S100A12 Protein S100-A12 in Sus scrofa [P80310]

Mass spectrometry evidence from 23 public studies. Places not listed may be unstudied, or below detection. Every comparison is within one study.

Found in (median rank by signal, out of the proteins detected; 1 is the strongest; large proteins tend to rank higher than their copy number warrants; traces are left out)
airway leukocytes	#20 of 2400 (1 study)
lung	#45 of 2800 (2 studies, 42 to 48)
ileal contents	#25 of 270 (1 study)
peripheral blood mononuclear cells	#110 of 2800 (1 study)
lung upper lobe	#120 of 2900 (1 study)
lung lower lobe	#170 of 3200 (1 study)
sperm	#170 of 1800 (1 study)
lung	#420 of 4200 (2 studies, 120 to 710)
feces (microbial community with Sus scrofa domesticus)	#91 of 160 (1 study)
pancreatic ductal organoids	#680 of 8300 (1 study)
vocal fold	#350 of 1600 (1 study)
pancreas	#960 of 6000 (1 study)
right atrium	#1100 of 5200 (1 study)
endometrium	#1300 of 5100 (1 study)
left atrium	#1400 of 5200 (1 study)
blood plasma	#620 of 1000 (1 study)
stomach fundus	#1100 of 2400 (1 study)
left ventricle	#1600 of 5000 (1 study)
right ventricle	#1600 of 5000 (1 study)
heart	#1100 of 2400 (1 study)
cecum	#1400 of 3500 (1 study)
proximal colon	#1400 of 3500 (1 study)
liver	#940 of 1500 (1 study)
liver	#2000 of 5600 (1 study)
distal colon	#1900 of 3200 (1 study)
anterior pituitary cells	#3300 of 6400 (1 study)

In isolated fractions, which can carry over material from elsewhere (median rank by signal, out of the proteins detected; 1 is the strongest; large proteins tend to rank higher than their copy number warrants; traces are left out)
seminal plasma, extracellular vesicles	#510 of 1800 (1 study)

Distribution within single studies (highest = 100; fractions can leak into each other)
proximal colon 100, distal colon 80, jejunum 44

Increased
backfat of Ningxiang barrow pigs | 360 days vs 60 days of age | 3.8-fold (n=3)
liver microsomes of Göttingen minipigs | postnatal day 3 vs adult | 2.6-fold (n=4)
liver microsomes of Göttingen minipigs | postnatal day 1 vs adult | 4.2-fold (n=4)
liver microsomes of Göttingen minipigs | gestational day 108 vs adult | 2.6-fold (n=4)
lung biopsies of anaesthetised Yorkshire pigs | endpoint after lavage and harmful ventilation vs before injury | 6.3-fold (n=2)

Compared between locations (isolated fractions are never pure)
gastrointestinal mucus of adult pig | jejunum vs proximal colon | 2.2-fold lower (n=3)